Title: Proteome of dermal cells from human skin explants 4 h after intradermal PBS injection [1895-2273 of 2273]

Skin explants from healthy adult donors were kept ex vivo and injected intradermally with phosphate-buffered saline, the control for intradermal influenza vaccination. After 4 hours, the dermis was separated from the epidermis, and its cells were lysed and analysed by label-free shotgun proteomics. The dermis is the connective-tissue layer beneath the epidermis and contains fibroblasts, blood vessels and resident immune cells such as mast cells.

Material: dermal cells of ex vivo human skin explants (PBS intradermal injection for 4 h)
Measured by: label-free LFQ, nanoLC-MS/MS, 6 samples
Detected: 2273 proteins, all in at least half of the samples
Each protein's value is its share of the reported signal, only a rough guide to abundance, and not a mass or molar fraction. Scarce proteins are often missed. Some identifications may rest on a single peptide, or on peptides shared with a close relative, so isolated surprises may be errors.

DNA-directed RNA polymerase II subunit RPB1 (POLR2A): 11 ppm; WASH complex subunit 2A (WASHC2A): 11 ppm; Leiomodin-1 (LMOD1): 11 ppm; Death-inducer obliterator 1 (DIDO1): 11 ppm; Endoplasmic reticulum aminopeptidase 2 (ERAP2): 11 ppm; TBC1 domain family member 15 (TBC1D15): 11 ppm; Alanyl-tRNA editing protein Aarsd1 (AARSD1): 11 ppm; Thymidylate kinase (DTYMK): 11 ppm; Arfaptin-1 (ARFIP1): 11 ppm; Lupus La protein (SSB): 11 ppm; UBX domain-containing protein 1 (UBXN1): 11 ppm; Sister chromatid cohesion protein PDS5 homolog A (PDS5A): 11 ppm; UTP--glucose-1-phosphate uridylyltransferase (UGP2): 10 ppm; Holocytochrome c-type synthase (HCCS): 10 ppm; Heat shock 70 kDa protein 4L (HSPA4L): 10 ppm; Extracellular matrix protein 1 (ECM1): 10 ppm; Succinate dehydrogenase [ubiquinone] iron-sulfur subunit, mitochondrial (SDHB): 10 ppm; Ribosome-recycling factor, mitochondrial (MRRF): 10 ppm; Exocyst complex component 1 (EXOC1): 10 ppm; Transferrin receptor protein 1 (TFRC): 10 ppm; SWI/SNF-related matrix-associated actin-dependent regulator of chromatin subfamily D member 2 (SMARCD2/SMARCD1): 10 ppm; Beta/gamma crystallin domain-containing protein 1 (CRYBG1): 10 ppm; Phosphopantothenate--cysteine ligase (PPCS): 10 ppm; Misshapen-like kinase 1 (MINK1/MAP4K4/TNIK): 10 ppm; Nuclear distribution protein nudE homolog 1 (NDE1): 10 ppm.
Nuclear pore complex protein Nup153 (NUP153): 10 ppm; RNA-binding protein EWS (EWSR1): 10 ppm; Large ribosomal subunit protein eL8 (RPL7A): 10 ppm; Protein phosphatase 1B (PPM1B): 10 ppm; RNA-binding protein FUS (FUS): 10 ppm; 1-phosphatidylinositol 4,5-bisphosphate phosphodiesterase beta-3 (PLCB3): 10 ppm; Small ribosomal subunit protein uS15 (RPS13): 10 ppm; Chromobox protein homolog 3 (CBX3/CBX5): 10 ppm; SWI/SNF-related matrix-associated actin-dependent regulator of chromatin subfamily A member 2 (SMARCA2): 10 ppm; Actin-related protein 2/3 complex subunit 5-like protein (ARPC5L): 10 ppm; NADH dehydrogenase [ubiquinone] 1 alpha subcomplex subunit 10, mitochondrial (NDUFA10): 10 ppm; CCR4-NOT transcription complex subunit 3 (CNOT3): 10 ppm; Myotubularin-related protein 5 (SBF1): 10 ppm; NFU1 iron-sulfur cluster scaffold homolog, mitochondrial (NFU1): 10 ppm; Succinyl-CoA:3-ketoacid coenzyme A transferase 1, mitochondrial (OXCT1): 10 ppm; Small ribosomal subunit protein eS19 (RPS19): 10 ppm; Sickle tail protein homolog (KIAA1217): 10 ppm; Tissue-type plasminogen activator (PLAT): 10 ppm; Serine/threonine-protein kinase D2 (PRKD2): 10 ppm; Huntingtin-interacting protein 1-related protein (HIP1R): 10 ppm; Peptidyl-prolyl cis-trans isomerase FKBP3 (FKBP3): 10 ppm; A-kinase anchor protein 9 (AKAP9): 10 ppm; Ubiquitin-conjugating enzyme E2 variant 3 (UEVLD): 10 ppm; Nuclear distribution protein nudE-like 1 (NDEL1): 10 ppm; Exosome complex exonuclease RRP44 (DIS3): 10 ppm.
Delta-1-pyrroline-5-carboxylate dehydrogenase, mitochondrial (ALDH4A1): 10 ppm; Integrin alpha-3 (ITGA3): 10 ppm; NADH dehydrogenase [ubiquinone] 1 beta subcomplex subunit 1 (NDUFB1): 10 ppm; Ras-related protein Rab-25 (RAB25): 10 ppm; Immunoglobulin-binding protein 1 (IGBP1): 10 ppm; PDZ and LIM domain protein 2 (PDLIM2): 10 ppm; Hexokinase-2 (HK2): 10 ppm; Serine/arginine-rich splicing factor 11 (SRSF11): 10 ppm; NADH dehydrogenase [ubiquinone] 1 alpha subcomplex assembly factor 3 (NDUFAF3): 10 ppm; FACT complex subunit SSRP1 (SSRP1): 10 ppm; Inositol monophosphatase 2 (IMPA2): 10 ppm; RUN and FYVE domain-containing protein 1 (RUFY1): 10 ppm; NEDD8-activating enzyme E1 catalytic subunit (UBA3): 10 ppm; Rho family-interacting cell polarization regulator 1 (RIPOR1): 10 ppm; Exocyst complex component 4 (EXOC4): 10 ppm; Leucine-rich repeat flightless-interacting protein 1 (LRRFIP1): 10 ppm; Activator of 90 kDa heat shock protein ATPase homolog 1 (AHSA1): 10 ppm; Probable E3 ubiquitin-protein ligase IRF2BPL (IRF2BPL/IRF2BP2): 10 ppm; 17S U2 SnRNP complex component HTATSF1 (HTATSF1): 10 ppm; Actin-binding LIM protein 1 (ABLIM1): 10 ppm; Transcription elongation regulator 1 (TCERG1): 10 ppm; Serine/threonine-protein phosphatase 2A 56 kDa regulatory subunit epsilon isoform (PPP2R5E): 10 ppm; N-acylneuraminate cytidylyltransferase (CMAS): 10 ppm; FAD synthase (FLAD1): 10 ppm; GSK3B-interacting protein (GSKIP): 10 ppm.
Protein FAM83B (FAM83B): 10 ppm; Small ribosomal subunit protein eS21 (RPS21): 10 ppm; Protein phosphatase 1 regulatory subunit 12C (PPP1R12C): 10 ppm; Nectin-2 (NECTIN2): 10 ppm; Specifically androgen-regulated gene protein (SARG): 10 ppm; Tumor protein D52 (TPD52): 10 ppm; GTP-binding nuclear protein Ran (RAN): 10 ppm; Serine palmitoyltransferase 2 (SPTLC2): 10 ppm; ETS-related transcription factor Elf-1 (ELF1): 10 ppm; Cold shock domain-containing protein E1 (CSDE1): 10 ppm; Epsin-1 (EPN1): 10 ppm; Nectin-1 (NECTIN1): 10 ppm; E3 ubiquitin-protein ligase CBL-C (CBLC): 10 ppm; Tumor necrosis factor receptor type 1-associated DEATH domain protein (TRADD): 10 ppm; Keratin, type I cuticular Ha2 (KRT32): 10 ppm; BolA-like protein 2 (BOLA2): 10 ppm; Plakophilin-3 (PKP3): 9.9 ppm; Protein transport protein Sec24C (SEC24C): 9.9 ppm; Enhancer of mRNA-decapping protein 4 (EDC4): 9.9 ppm; Cytochrome b-c1 complex subunit Rieske, mitochondrial (UQCRFS1/UQCRFS1P1): 9.9 ppm; Metalloreductase STEAP4 (STEAP4): 9.9 ppm; Hydroperoxide isomerase ALOXE3 (ALOXE3): 9.9 ppm; E3 ubiquitin-protein ligase NEDD4-like (NEDD4L): 9.9 ppm; Phosphoserine aminotransferase (PSAT1): 9.9 ppm; V-type proton ATPase subunit G 1 (ATP6V1G1/ATP6V1G2): 9.9 ppm.
RRP12-like protein (RRP12): 9.9 ppm; Azurocidin (AZU1): 9.9 ppm; C-type lectin domain family 2 member A (CLEC2A): 9.9 ppm; SAP domain-containing ribonucleoprotein (SARNP): 9.9 ppm; Large ribosomal subunit protein eL21 (RPL21): 9.9 ppm; Cytochrome P450 4F12 (CYP4F12/CYP4F3): 9.9 ppm; Sciellin (SCEL): 9.9 ppm; Maestro heat-like repeat-containing protein family member 1 (MROH1): 9.8 ppm; Keratin, type I cuticular Ha6 (KRT36/KRT38/KRT40/…): 9.8 ppm; NudC domain-containing protein 1 (NUDCD1): 9.8 ppm; Plasma membrane calcium-transporting ATPase 1 (ATP2B1): 9.8 ppm; Ankyrin repeat domain-containing protein 17 (ANKRD17): 9.8 ppm; Protein NipSnap homolog 2 (NIPSNAP2): 9.8 ppm; DnaJ homolog subfamily C member 11 (DNAJC11): 9.8 ppm; F-box only protein 2 (FBXO2): 9.8 ppm; Palladin (PALLD): 9.8 ppm; RNA cytidine acetyltransferase (NAT10): 9.8 ppm; Zinc phosphodiesterase ELAC protein 2 (ELAC2): 9.8 ppm; Vacuolar protein sorting-associated protein VTA1 homolog (VTA1): 9.8 ppm; Epidermal retinol dehydrogenase 2 (SDR16C5): 9.8 ppm; Bystin (BYSL): 9.8 ppm; Dynamin-1 (DNM1): 9.8 ppm; Guanine nucleotide-binding protein subunit alpha-13 (GNA13): 9.8 ppm; Glutamine--fructose-6-phosphate aminotransferase [isomerizing] 1 (GFPT1/GFPT2): 9.8 ppm; SWI/SNF-related matrix-associated actin-dependent regulator of chromatin subfamily A member 5 (SMARCA5/SMARCA1): 9.7 ppm.
Vacuolar protein sorting-associated protein 26B (VPS26B): 9.7 ppm; Actin-related protein 10 (ACTR10): 9.7 ppm; Retinoic acid receptor RXR-beta (RXRB): 9.7 ppm; Echinoderm microtubule-associated protein-like 3 (EML3): 9.7 ppm; Palmitoyl-protein thioesterase 1 (PPT1): 9.7 ppm; Disco-interacting protein 2 homolog B (DIP2B/DIP2A): 9.7 ppm; Protein FAM83H (FAM83H): 9.7 ppm; DnaJ homolog subfamily C member 7 (DNAJC7): 9.7 ppm; Exosome complex component RRP4 (EXOSC2): 9.7 ppm; Lethal(2) giant larvae protein homolog 1 (LLGL1): 9.7 ppm; Protein arginine N-methyltransferase 1 (PRMT1): 9.7 ppm; Tapasin-related protein (TAPBPL): 9.6 ppm; Sorting nexin-21 (SNX21): 9.6 ppm; Mediator of RNA polymerase II transcription subunit 4 (MED4): 9.6 ppm; Ubiquitin-associated protein 2-like (UBAP2L): 9.6 ppm; E3 ubiquitin-protein ligase LRSAM1 (LRSAM1): 9.6 ppm; Paladin (PALD1): 9.6 ppm; PHD and RING finger domain-containing protein 1 (PHRF1): 9.6 ppm; GDP-L-fucose synthase (GFUS): 9.6 ppm; Negative elongation factor E (NELFE): 9.6 ppm; Ubiquitin recognition factor in ER-associated degradation protein 1 (UFD1): 9.6 ppm; Transformer-2 protein homolog alpha (TRA2A): 9.6 ppm; Eukaryotic translation initiation factor 4H (EIF4H): 9.6 ppm; Gamma-interferon-inducible protein 16 (IFI16/PYHIN1): 9.5 ppm; Mitochondrial proton/calcium exchanger protein (LETM1): 9.5 ppm.
CD109 antigen (CD109): 9.5 ppm; Armadillo repeat-containing protein 1 (ARMC1): 9.5 ppm; Rab11 family-interacting protein 1 (RAB11FIP1/RAB11FIP2): 9.5 ppm; RING finger protein 39 (RNF39): 9.5 ppm; TBC1 domain family member 9B (TBC1D9B/TBC1D9): 9.5 ppm; Superkiller complex protein 3 (SKIC3): 9.5 ppm; FERM domain-containing protein 8 (FRMD8/FRMD8P1): 9.5 ppm; Bcl-2/adenovirus E1B 19 kDa-interacting protein 2-like protein (BNIPL): 9.5 ppm; Epidermal growth factor receptor kinase substrate 8-like protein 2 (EPS8L2): 9.5 ppm; Protein THEM6 (THEM6): 9.5 ppm; DnaJ homolog subfamily B member 4 (DNAJB4): 9.5 ppm; 3'-5' RNA helicase YTHDC2 (YTHDC2): 9.4 ppm; Nuclear pore complex protein Nup85 (NUP85): 9.4 ppm; Mitogen-activated protein kinase 14 (MAPK14): 9.4 ppm; Secretory carrier-associated membrane protein 3 (SCAMP3): 9.4 ppm; Pyruvate carboxylase, mitochondrial (PC): 9.4 ppm; Membrane-bound acylglycerophosphatidylinositol O-acyltransferase MBOAT7 (MBOAT7): 9.4 ppm; Tubulin gamma-1 chain (TUBG1/TUBG2): 9.4 ppm; Tropomodulin-3 (TMOD3): 9.4 ppm; Tubulin-specific chaperone C (TBCC): 9.4 ppm; IgGFc-binding protein (FCGBP): 9.4 ppm; Retinol dehydrogenase 11 (RDH11): 9.4 ppm; Gasdermin-A (GSDMA): 9.4 ppm; Serine/arginine-rich splicing factor 10 (SRSF10/SRSF12): 9.3 ppm; Heterogeneous nuclear ribonucleoprotein A/B (HNRNPAB): 9.3 ppm.
Kanadaptin (SLC4A1AP): 9.3 ppm; Fatty acid-binding protein, adipocyte (FABP4/PMP2): 9.3 ppm; Syndecan-1 (SDC1): 9.3 ppm; 26S proteasome non-ATPase regulatory subunit 4 (PSMD4): 9.3 ppm; Zinc finger and BTB domain-containing protein 7B (ZBTB7B): 9.3 ppm; Hepatocyte growth factor activator serine protease (HGFAC): 9.3 ppm; Ataxin-2-like protein (ATXN2L): 9.3 ppm; Lipopolysaccharide-responsive and beige-like anchor protein (LRBA): 9.3 ppm; Propionyl-CoA carboxylase beta chain, mitochondrial (PCCB): 9.2 ppm; Arginase-1 (ARG1): 9.2 ppm; Gigaxonin (GAN): 9.2 ppm; A-kinase anchor protein 13 (AKAP13): 9.2 ppm; Alanine aminotransferase 1 (GPT): 9.2 ppm; Methionine aminopeptidase 1 (METAP1): 9.2 ppm; Peroxisomal carnitine O-octanoyltransferase (CROT): 9.2 ppm; Rab GTPase-binding effector protein 2 (RABEP2): 9.2 ppm; F-box only protein 3 (FBXO3): 9.2 ppm; Zinc finger ZZ-type and EF-hand domain-containing protein 1 (ZZEF1): 9.2 ppm; F-box only protein 22 (FBXO22): 9.2 ppm; Ran-specific GTPase-activating protein (RANBP1): 9.1 ppm; Cytosolic phospholipase A2 zeta (PLA2G4F): 9.1 ppm; Kinesin-like protein KIF13B (KIF13B): 9.1 ppm; TNF receptor-associated factor 6 (TRAF6): 9.1 ppm; Peroxisomal acyl-coenzyme A oxidase 1 (ACOX1): 9.1 ppm; Bifunctional peptidase and (3S)-lysyl hydroxylase JMJD7 (JMJD7): 9.1 ppm.
Interleukin-1 receptor antagonist protein (IL1RN): 9 ppm; Large ribosomal subunit protein uL4m (MRPL4): 9 ppm; Nuclear RNA export factor 1 (NXF1): 9 ppm; Supervillin (SVIL): 9 ppm; Keratin, type I cuticular Ha3-II (KRT33B): 9 ppm; Zinc finger and BTB domain-containing protein 7A (ZBTB7A): 9 ppm; Protein HEXIM1 (HEXIM1): 9 ppm; Zinc finger protein 428 (ZNF428): 9 ppm; RelA-associated inhibitor (PPP1R13L): 9 ppm; ATP-binding cassette sub-family F member 1 (ABCF1): 9 ppm; FAS-associated factor 1 (FAF1): 8.9 ppm; Sulfhydryl oxidase 1 (QSOX1): 8.9 ppm; Neurochondrin (NCDN): 8.9 ppm; Large ribosomal subunit protein uL3 (RPL3): 8.9 ppm; Proteasome inhibitor PI31 subunit (PSMF1): 8.9 ppm; T-cell surface glycoprotein CD1a (CD1A): 8.9 ppm; CD2 antigen cytoplasmic tail-binding protein 2 (CD2BP2): 8.9 ppm; Large ribosomal subunit protein uL15 (RPL27A): 8.8 ppm; Protein cereblon (CRBN): 8.8 ppm; Ubiquitin carboxyl-terminal hydrolase isozyme L3 (UCHL3): 8.8 ppm; Thioredoxin reductase 1, cytoplasmic (TXNRD1): 8.8 ppm; DnaJ homolog subfamily B member 1 (DNAJB1): 8.8 ppm; Dual oxidase 1 (DUOX1/DUOX2): 8.8 ppm; Ras and Rab interactor 1 (RIN1): 8.8 ppm; Elongin-B (ELOB): 8.8 ppm.
AP-1 complex subunit mu-2 (AP1M2): 8.7 ppm; Deoxyhypusine hydroxylase (DOHH): 8.7 ppm; DNA replication licensing factor MCM2 (MCM2): 8.7 ppm; Piezo-type mechanosensitive ion channel component 1 (PIEZO1): 8.7 ppm; Importin-9 (IPO9): 8.7 ppm; Cyclin-dependent kinase 6 (CDK6): 8.7 ppm; Splicing factor U2AF 35 kDa subunit (U2AF1/U2AF1L4): 8.7 ppm; Heterochromatin protein 1-binding protein 3 (HP1BP3): 8.7 ppm; Protein S100-A10 (S100A10): 8.7 ppm; Cocaine esterase (CES2): 8.7 ppm; Glypican-1 (GPC1): 8.7 ppm; V-type proton ATPase subunit E 1 (ATP6V1E1): 8.7 ppm; Liprin-beta-2 (PPFIBP2): 8.7 ppm; Serine/threonine-protein kinase MRCK gamma (CDC42BPG): 8.7 ppm; N-acetylmuramoyl-L-alanine amidase (PGLYRP2): 8.7 ppm; Keratinocyte differentiation-associated protein (KRTDAP): 8.6 ppm; Symplekin (SYMPK): 8.6 ppm; Treacle protein (TCOF1): 8.6 ppm; Cleavage and polyadenylation specificity factor subunit 6 (CPSF6): 8.6 ppm; Retinol dehydrogenase 12 (RDH12): 8.6 ppm; Ubiquinol-cytochrome c reductase complex assembly factor 1 (UQCC1): 8.6 ppm; Optineurin (OPTN): 8.6 ppm; Protein phosphatase 1 regulatory subunit 12A (PPP1R12A): 8.6 ppm; Nuclear pore complex protein Nup160 (NUP160): 8.6 ppm; Serpin B3 (SERPINB3): 8.6 ppm.
Alkaline ceramidase 1 (ACER1): 8.5 ppm; Nucleolar protein 6 (NOL6): 8.5 ppm; NHS-like protein 3 (NHSL3): 8.5 ppm; RNA cytosine C(5)-methyltransferase NSUN2 (NSUN2): 8.5 ppm; Vacuolar protein sorting-associated protein 51 homolog (VPS51): 8.5 ppm; Exocyst complex component 2 (EXOC2): 8.5 ppm; Chloride intracellular channel protein 3 (CLIC3): 8.5 ppm; Protein sel-1 homolog 1 (SEL1L): 8.4 ppm; All-trans-retinol 13,14-reductase (RETSAT): 8.4 ppm; RNA-binding protein 10 (RBM10): 8.4 ppm; Tripartite motif-containing protein 16 (TRIM16/TRIM16L): 8.4 ppm; 1-phosphatidylinositol 4,5-bisphosphate phosphodiesterase eta-2 (PLCH2/PLCH1): 8.4 ppm; Ubiquitin carboxyl-terminal hydrolase isozyme L5 (UCHL5): 8.3 ppm; cAMP-dependent protein kinase type II-beta regulatory subunit (PRKAR2B): 8.3 ppm; Large ribosomal subunit protein uL18m (MRPL18): 8.3 ppm; Cingulin (CGN): 8.3 ppm; Vacuolar protein sorting-associated protein 33B (VPS33B): 8.3 ppm; Cytochrome c (CYCS): 8.3 ppm; Coxsackievirus and adenovirus receptor (CXADR): 8.3 ppm; Nectin-4 (NECTIN4): 8.3 ppm; Mitochondrial-processing peptidase subunit beta (PMPCB): 8.3 ppm; Collagen alpha-1(XVII) chain (COL17A1): 8.3 ppm; Ras-related protein Rab-27B (RAB27B): 8.2 ppm; Protein mab-21-like 4 (MAB21L4): 8.2 ppm; Vacuolar protein sorting-associated protein 33A (VPS33A): 8.2 ppm.
Vinexin (SORBS3): 8.2 ppm; RNA-binding protein 12 (RBM12): 8.2 ppm; NADH dehydrogenase [ubiquinone] 1 beta subcomplex subunit 5, mitochondrial (NDUFB5): 8.2 ppm; Transmembrane protein 192 (TMEM192): 8.2 ppm; Kynurenine--oxoglutarate transaminase 3 (KYAT3): 8.2 ppm; Gamma-butyrobetaine dioxygenase (BBOX1): 8.2 ppm; Endothelial cell-selective adhesion molecule (ESAM): 8.2 ppm; Peroxiredoxin-like 2A (PRXL2A): 8.1 ppm; Glucosamine-6-phosphate deaminase 1 (GNPDA1/GNPDA2): 8.1 ppm; WD repeat-containing protein 47 (WDR47): 8.1 ppm; Queuine tRNA-ribosyltransferase catalytic subunit 1 (QTRT1): 8.1 ppm; Serine/threonine-protein kinase mTOR (MTOR): 8.1 ppm; Phenylalanine--tRNA ligase beta subunit (FARSB): 8.1 ppm; Small ribosomal subunit protein eS7 (RPS7): 8.1 ppm; Keratin, type II cytoskeletal 79 (KRT79): 8.1 ppm; Small ribosomal subunit protein uS13 (RPS18): 8.1 ppm; Luc7-like protein 3 (LUC7L3): 8.1 ppm; Uroporphyrinogen decarboxylase (UROD): 8.1 ppm; Mitochondrial import inner membrane translocase subunit Tim8 B (TIMM8B): 8.1 ppm; Receptor tyrosine-protein kinase erbB-2 (ERBB2): 8.1 ppm; Tyrosine-protein phosphatase non-receptor type 13 (PTPN13): 8.1 ppm; Uridylate-specific endoribonuclease (ENDOU): 8 ppm; Protein SON (SON): 8 ppm; Exportin-4 (XPO4): 8 ppm; Immunoglobulin superfamily member 3 (IGSF3): 8 ppm.
Exosome complex component RRP41 (EXOSC4): 8 ppm; Cullin-2 (CUL2): 8 ppm; Rab3 GTPase-activating protein non-catalytic subunit (RAB3GAP2): 8 ppm; U5 small nuclear ribonucleoprotein 40 kDa protein (SNRNP40): 7.9 ppm; Serine hydroxymethyltransferase, cytosolic (SHMT1): 7.9 ppm; Translation initiation factor eIF2B subunit epsilon (EIF2B5): 7.9 ppm; GRIP1-associated protein 1 (GRIPAP1): 7.9 ppm; Interferon regulatory factor 6 (IRF6): 7.9 ppm; Protein MAL2 (MAL2): 7.9 ppm; Probable RNA-binding protein 23 (RBM23): 7.8 ppm; NHS-like protein 1 (NHSL1): 7.8 ppm; TIP41-like protein (TIPRL): 7.8 ppm; Ataxin-10 (ATXN10): 7.8 ppm; Sister chromatid cohesion protein PDS5 homolog B (PDS5B): 7.8 ppm; Protein TANC1 (TANC1): 7.8 ppm; Src substrate cortactin (CTTN): 7.7 ppm; Small ribosomal subunit protein eS6 (RPS6): 7.7 ppm; Dedicator of cytokinesis protein 9 (DOCK9/DOCK11): 7.7 ppm; Eukaryotic translation elongation factor 1 epsilon-1 (EEF1E1): 7.7 ppm; Exocyst complex component 5 (EXOC5): 7.7 ppm; Lanosterol 14-alpha demethylase (CYP51A1): 7.7 ppm; Ultra-long-chain fatty acid omega-hydroxylase (CYP4F22): 7.7 ppm; WD repeat-containing protein 26 (WDR26): 7.7 ppm; Polyunsaturated fatty acid lipoxygenase ALOX12 (ALOX12): 7.7 ppm; Replication protein A 70 kDa DNA-binding subunit (RPA1): 7.7 ppm.
L-2-hydroxyglutarate dehydrogenase, mitochondrial (L2HGDH): 7.7 ppm; Calumenin (CALU): 7.6 ppm; Epithelial splicing regulatory protein 1 (ESRP1): 7.6 ppm; Endoplasmic reticulum junction formation protein lunapark (LNPK): 7.6 ppm; Glutamyl-tRNA(Gln) amidotransferase subunit C, mitochondrial (GATC): 7.6 ppm; E3 SUMO-protein ligase RanBP2 (RANBP2/RGPD4/RGPD3/…): 7.6 ppm; Cordon-bleu protein-like 1 (COBLL1): 7.6 ppm; CUB domain-containing protein 1 (CDCP1): 7.6 ppm; Myelin basic protein (MBP): 7.6 ppm; DGAT1/2-independent enzyme synthesizing storage lipids (TMEM68): 7.5 ppm; Pre-mRNA-splicing factor 38A (PRPF38A): 7.5 ppm; E3 ubiquitin-protein ligase ARIH1 (ARIH1): 7.5 ppm; F-actin-uncapping protein LRRC16A (CARMIL1): 7.4 ppm; Drebrin-like protein (DBNL): 7.4 ppm; E3 ubiquitin-protein ligase BRE1A (RNF20/RNF40): 7.4 ppm; Syntaxin-binding protein 3 (STXBP3): 7.3 ppm; Cytoskeleton-associated protein 5 (CKAP5): 7.3 ppm; E3 ubiquitin-protein ligase NEDD4 (NEDD4): 7.3 ppm; Asparaginyl-tRNA synthetase (NARS2): 7.3 ppm; Heat shock factor protein 1 (HSF1): 7.3 ppm; 26S proteasome regulatory subunit 6B (PSMC4): 7.2 ppm; Keratin, type II cytoskeletal 3 (KRT3): 7.2 ppm; Tyrosine--tRNA ligase, mitochondrial (YARS2): 7.2 ppm; DnaJ homolog subfamily C member 9 (DNAJC9): 7.2 ppm; Nucleoporin SEH1 (SEH1L): 7.2 ppm.
Proline-rich AKT1 substrate 1 (AKT1S1): 7.1 ppm; PDZ and LIM domain protein 5 (PDLIM5): 7.1 ppm; Tumor protein p63-regulated gene 1 protein (TPRG1): 7.1 ppm; Rho guanine nucleotide exchange factor 10-like protein (ARHGEF10L): 7 ppm; Methylosome subunit pICln (CLNS1A): 7 ppm; PGAP2-interacting protein (CWH43): 7 ppm; Histone H1.5 (H1-5): 7 ppm; Amidophosphoribosyltransferase (PPAT): 6.9 ppm; Calcium/calmodulin-dependent protein kinase type 1D (CAMK1D): 6.9 ppm; Protein phosphatase 1 regulatory subunit 14C (PPP1R14C): 6.9 ppm; Nucleobindin-2 (NUCB2): 6.9 ppm; Cytosolic acyl coenzyme A thioester hydrolase (ACOT7): 6.8 ppm; Nuclear pore complex protein Nup214 (NUP214): 6.8 ppm; Annexin A9 (ANXA9): 6.8 ppm; Conserved oligomeric Golgi complex subunit 1 (COG1): 6.8 ppm; BAG family molecular chaperone regulator 3 (BAG3): 6.7 ppm; Melanocyte protein PMEL (PMEL): 6.7 ppm; Mitogen-activated protein kinase 13 (MAPK13): 6.6 ppm; Protein PRRC2C (PRRC2C): 6.6 ppm; Hepatoma-derived growth factor-related protein 2 (HDGFL2): 6.6 ppm; Rho guanine nucleotide exchange factor 12 (ARHGEF12): 6.4 ppm; 26S proteasome non-ATPase regulatory subunit 7 (PSMD7): 6.3 ppm; Methylmalonyl-CoA mutase, mitochondrial (MMUT): 6.3 ppm; Phosphoribosylformylglycinamidine synthase (PFAS): 6.3 ppm; Cohesin subunit SA-1 (STAG1): 6.3 ppm.
Integrin-linked kinase-associated serine/threonine phosphatase 2C (ILKAP): 6.3 ppm; Mitochondrial inner membrane m-AAA protease component AFG3L2 (AFG3L2): 6.2 ppm; Glutathione hydrolase 6 (GGT6): 5.8 ppm; Interleukin-18 (IL18): 5.6 ppm.